Prosaposin (PSAP), Gallus gallus

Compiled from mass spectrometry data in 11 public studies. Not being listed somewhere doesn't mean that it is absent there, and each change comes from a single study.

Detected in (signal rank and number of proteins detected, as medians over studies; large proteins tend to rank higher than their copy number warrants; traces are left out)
* brain: rank 330 of 6300 (1 study)
* DT40 cells: rank 400 of 6100 (1 study)
* embryonic fibroblasts: rank 330 of 2300 (1 study)
* bursa of Fabricius (Gallus gallus with Reticuloendotheliosis virus): rank 610 of 5600 (1 study)
* blood plasma: rank 240 of 660 (1 study)
* liver: rank 770 of 3300 (2 studies, 740 to 810)
* DF-1 cells (Gallus gallus with Infectious bursal disease virus): rank 910 of 2900 (1 study)
* midbrain: rank 1700 of 5800 (1 study)
* DF-1 cells: rank 1300 of 2800 (1 study)

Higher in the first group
* susceptible H7N1 HPAIV-infected birds (48 h) vs uninfected controls, in blood plasma of Ross 308 broiler chickens: 11x (n=2)
* day 15 vs day 1 of chondrogenic culture, in chondrogenic micromass cultures from chicken embryonic limb bud chondroprogenitor cells: 3.3x (n=3)

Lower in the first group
* resilient vs susceptible birds, 48 h after H7N1 HPAIV infection, in blood plasma of Ross 308 broiler chickens: 13x (n=2)

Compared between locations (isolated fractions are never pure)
* migrasomes (trypsin) vs cell body, in Gallus gallus embryo cells: 3.6x higher (n=2)